Title: Anionic polar metabolites in liver of sham-operated female BALB/c mice

Livers were taken from wild-type female BALB/c mice that had been sham-operated, as controls for mice carrying a transplanted 4T1 breast tumour. Water-soluble anionic metabolites such as organic acids, sugar phosphates and nucleotides were extracted and measured by ion chromatography coupled to high-resolution tandem mass spectrometry.

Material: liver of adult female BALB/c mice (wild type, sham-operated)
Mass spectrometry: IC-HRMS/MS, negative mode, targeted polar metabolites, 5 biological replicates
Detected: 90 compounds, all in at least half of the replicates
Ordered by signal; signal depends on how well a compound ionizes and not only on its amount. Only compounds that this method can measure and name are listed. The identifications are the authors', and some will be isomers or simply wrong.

1. Glucose
2. Malic acid
3. Taurine
4. AMP
5. Citrulline
6. Gluconic acid
7. 2-Oxoglutaric acid
8. UMP
9. Glucose 6-phosphate
10. ADP
11. Fumaric acid
12. IMP
13. Sedoheptulose 7-phosphate
14. Succinic acid
15. Threonic acid
16. 2-Hydroxyisobutyric acid
17. GMP
18. ADP-ribose
19. UDP-N-acetylglucosamine
20. Fructose 6-phosphate
21. Allantoin
22. Mannose 6-phosphate
23. ATP
24. 2,3-Bisphosphoglyceric acid
25. 6-Phosphogluconic acid
26. 3-Hydroxybutyric acid
27. Isocitric acid
28. Arabinose
29. Phosphoenolpyruvic acid
30. Pyruvic acid
31. N-Acetylglutamic acid
32. Glucose 1-phosphate
33. UDP-glucose
34. Glucuronic acid
35. Fructose 1,6-bisphosphate
36. N-Acetylglutamine
37. Maltotetraose
38. Uridine
39. Ribose 5-phosphate
40. Succinyl-AMP
41. 2-Dehydrogluconic acid
42. Fructose 1-phosphate
43. Galactose 1-phosphate
44. Pyroglutamic acid
45. GDP
46. Glutaric acid
47. Creatine phosphate
48. UDP-glucuronic acid
49. cis-Aconitic acid
50. UDP-galactose
51. UDP
52. N-Acetylgalactosamine
53. 2-Hydroxyglutaric acid
54. Pyridoxal 5'-phosphate
55. NAD+
56. 3-Hydroxy-3-methylglutaric acid
57. FAD
58. GTP
59. Arabitol
60. Pantothenic acid
61. GDP-mannose
62. ADP-glucose
63. 2-Methylhippuric acid
64. O-Acetylhomoserine
65. N-Acetylglucosamine 1-phosphate
66. N-Acetylasparagine
67. N-Acetylglucosamine 6-phosphate
68. 2-Methyl-3-hydroxybutyric acid
69. 2-Hydroxyisovaleric acid
70. Acetylglycine
71. Allantoic acid
72. Thiamine pyrophosphate
73. Sorbitol 6-phosphate
74. Hippuric acid
75. N-Acetylaspartic acid
76. UTP
77. AICAR phosphate
78. Uracil
79. Cysteic acid
80. N-Acetylleucine
81. Isovalerylglycine
82. Cysteinesulfinic acid
83. CDP
84. PRPP
85. Quinolinic acid
86. Propionylglycine
87. N-Carbamoylaspartic acid
88. Homocysteic acid
89. NADPH
90. CTP

Glucose, malic acid and taurine dominate, which fits a glycogen-storing, bile-acid-conjugating organ, and adenine nucleotides and hexose phosphates are prominent. 2,3-Bisphosphoglyceric acid is a red-cell metabolite and probably reflects blood retained in the liver.